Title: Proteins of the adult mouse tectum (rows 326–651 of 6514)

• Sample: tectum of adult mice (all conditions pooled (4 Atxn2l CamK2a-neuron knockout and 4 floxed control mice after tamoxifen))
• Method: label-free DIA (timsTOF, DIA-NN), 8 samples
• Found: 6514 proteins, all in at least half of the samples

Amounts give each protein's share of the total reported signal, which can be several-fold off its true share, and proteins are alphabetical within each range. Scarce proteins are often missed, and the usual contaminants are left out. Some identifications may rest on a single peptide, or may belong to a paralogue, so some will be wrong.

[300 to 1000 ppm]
• AARS1
• ABI1
• ACAN
• ACAT1
• ACLY
• ACP1
• ACTN1
• ACTN4
• ACTR1A
• AFG3L2
• AHCYL2
• AK1
• AKR1B1
• ALDH1L1
• ALDH2
• AMPH
• AP1B1
• ARF5
• ARHGDIA
• ARL3
• ARL8B
• ARPC3
• ARPC5
• ARPC5L
• ASPA
• ATP5PO
• ATP6V1D
• ATP8A1
• AUH
• BIN1
• BTBD17
• CACNA2D1
• CACNA2D2
• CADM2
• CADM3
• CADPS
• CAMKV
• CAPZA2
• CBR1
• CBX3
• CCT4
• CCT5
• CCT6A
• CCT6B
• CCT7
• CD9
• CHCHD4
• CHORDC1
• CHTOP
• CLASP2
• CLIC4
• CNTNAP1
• COPS2
• COPS3
• CORO1A
• CORO1B
• COTL1
• CPLX1
• CPNE6
• CRYAB
• CRYM
• CTTN
• CYFIP2
• CYRIB
• DCLK1
• DCTN1
• DCTN2
• DDAH1
• DDX1
• DLG1
• DLG4
• DMTN
• DNAJA1
• DNAJA2
• DNAJC6
• DNM3
• DPP6
• DPYSL3
• DPYSL4
• DPYSL5
• DUSP3
• DYNC1LI1
• EEF1A2
• EEF1G
• EFHD2
• EIF4H
• ELOC
• EPB41L1
• EPB41L2
• EPN1
• EPS15L1
• ETFB
• EWSR1
• FH
• FHL1
• FIS1
• FKBP1A
• FKBP4
• G3BP2
• GABARAPL1
• GABARAPL2
• GAD1
• GDI2
• GLO1
• GLTP
• GNAI1
• GNAI2
• GNAQ
• GNG12
• GNG5
• GPD1
• GPD1L
• GPD2
• GPHN
• GPM6A
• GPM6B
• GRB2
• GSN
• GSR
• GSTM3
• HADHB
• HAGH
• HAPLN1
• HDHD2
• HMGB1
• HNRNPDL
• HNRNPK
• HRAS
• HSP90B1
• HSPA4
• IDH1
• IDH2
• IMPACT
• IPO5
• ISCU
• KCNA2
• KCNAB2
• KCNJ10
• KHDRBS1
• KIF21A
• KRAS
• LAP3
• LDHA
• LGI1
• LMNA
• LMNB1
• MACROH2A1
• MAOB
• MAPK3
• MAPRE2
• MATR3
• MPC2
• MPI
• MTCH2
• MTPN
• MYL6
• MYO5A
• NACA
• NAP1L1
• NCALD
• NCDN
• NCKAP1
• NCL
• NDRG4
• NDUFA6
• NDUFB9
• NDUFS6
• NFASC
• NIPSNAP1
• NNT
• NPEPPS
• NRGN
• NRXN3
• OGDHL
• OLA1
• OPA1
• OXCT1
• P4HB
• PA2G4
• PAFAH1B2
• PAK1
• PARK7
• PC
• PCBP2
• PCCA
• PCMT1
• PDAP1
• PDE1B
• PDHX
• PDIA3
• PGRMC1
• PHB2
• PHGDH
• PHYHIP
• PI4KA
• PIP4K2B
• PITPNA
• PLAA
• PLCB1
• PLS3
• PPA1
• PPIB
• PPID
• PPM1E
• PPME1
• PPP1CB
• PPP2R5D
• PPP3R1
• PRKAR2B
• PRKCG
• PSAT1
• PSMA1
• PSMA3
• PSMA4
• PSMA5
• PSMA6
• PSMA7
• PSMB6
• PSMC2
• PSMC5
• PSMD1
• PTPA
• PTPN11
• PYCR3
• PYGM
• RAB10
• RAB14
• RAB1A
• RAB33B
• RAB3C
• RAB6A
• RAP1A
• RAP1GDS1
• RASAL3
• RCN2
• REEP1
• RGS7
• RPL10A
• RPL15
• RPL18
• RPL18A
• RPL19
• RPL21
• RPL23A
• RPL27
• RPL27A
• RPL3
• RPL30
• RPL31
• RPL5
• RPL6
• RPL7
• RPL8
• RPLP2
• RPN1
• RPS11
• RPS13
• RPS15A
• RPS18
• RPS19
• RPS20
• RPS24
• RPS27
• RPS29
• RPS4X
• RPS7
• RPS8
• RPS9
• RTCB
• RUFY3
• SCAMP1
• SEPTIN2
• SEPTIN5
• SEPTIN8
• SFXN3
• SH3GLB2
• SLC17A7
• SLC1A3
• SLC25A4
• SLC4A4
• SLC6A17
• SLC8A2
• SNCA
• SND1
• SNRPD3
• SNU13
• SPTBN2
• SRR
• SRSF1
• SRSF3
• STK39
• STMN1
• STOML2
• STX12
• SUGT1
• SYNJ1
• TALDO1
• TIMM13
• TIMM9
• TLN2
• TMOD2
• TOM1L2
• TOMM70
• TPM1
• TPM3
• TRAF3
• TST
• TUBB6
• TXNL1
• UBE2N
• UGP2
• USP14
• VAMP2
• VAPA
• VARS1
• VAT1
• VAT1L
• VCAN
• VCL
• VIM
• VPS29
• VPS35
• WARS1
• WBP2
• WDR1
• YARS1